Polar metabolites in dog colon compared with ileum

The ileum and colon of the same dogs, euthanized for unrelated reasons, were sampled and profiled by hydrophilic-interaction LC-MS in positive mode. Passing from the small to the large intestine brings a shift from nutrient absorption to water recovery and bacterial fermentation.

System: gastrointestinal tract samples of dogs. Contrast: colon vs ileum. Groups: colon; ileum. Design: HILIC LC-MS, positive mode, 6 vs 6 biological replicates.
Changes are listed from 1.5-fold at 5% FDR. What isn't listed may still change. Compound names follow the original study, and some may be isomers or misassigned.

Of 27 compounds compared, 1 was higher and 9 lower in “colon” than in “ileum”.

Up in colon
Adenosine: 5.5-fold, 6/6 agree, q=0.01.

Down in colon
Histidine: 19-fold, 6/6 agree, q=0.006; Aspartic acid: 13-fold, 6/6 agree, q=0.007; CAR 3:0: 10-fold, 6/6 agree, q=0.01; Homoserine: 9.8-fold, 6/6 agree, q=0.007; Serine: 8.7-fold, 6/6 agree, q=0.007; CAR 4:0: 8.2-fold, 6/6 agree, q=0.01; Glutamic acid: 6.7-fold, 6/6 agree, q=0.01; Dimethylarginine: 5.9-fold, 6/6 agree, q=0.01; Choline: 4.3-fold, 6/6 agree, q=0.02.

Free amino acids such as histidine, aspartate, serine and glutamate, together with homoserine and short-chain acylcarnitines, are several-fold lower in the colon. Adenosine is higher.